Title: Saccharomyces cerevisiae YPT53 – GTP-binding protein YPT53

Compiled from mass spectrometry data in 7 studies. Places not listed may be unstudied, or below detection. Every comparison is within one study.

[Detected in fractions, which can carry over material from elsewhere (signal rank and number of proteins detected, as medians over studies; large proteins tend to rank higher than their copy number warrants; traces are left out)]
cultured cells, vacuoles — no. 500 of 2000 (1 study)

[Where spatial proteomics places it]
endosome (UniProt gives cell membrane) — yeast cells

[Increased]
tunicamycin (4 h) vs untreated [wild-type Saccharomyces cerevisiae cells grown in SCD medium]: quantified only in WT tunicamycin 4 h (n=4)
tunicamycin (4 h) vs untreated, in rpn4 deletion cells [wild-type Saccharomyces cerevisiae cells grown in SCD medium]: quantified only in rpn4 tunicamycin 4 h (n=4)
2 h glycerol at 37°C vs glucose, wild type [Saccharomyces cerevisiae BY4741 cells]: quantified only in WT glycerol (n=4)
2 ug/ml tunicamycin (3 h) vs untreated [whole-cell homogenate of Saccharomyces cerevisiae (strain SSY122) cells grown in SCD medium]: quantified only in tunicamycin (n=3)
37 °C vs 23 °C in wild type [mitochondria isolated from Saccharomyces cerevisiae YPH499 cells]: 1.5× (n=4)
vps1 deletion vs wild type [vacuoles isolated from Saccharomyces cerevisiae cells]: quantified only in vps1 deletion (n=3)

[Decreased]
2 h recovery vs YPE growth, wild type [Saccharomyces cerevisiae cells]: 2.7× (n=3)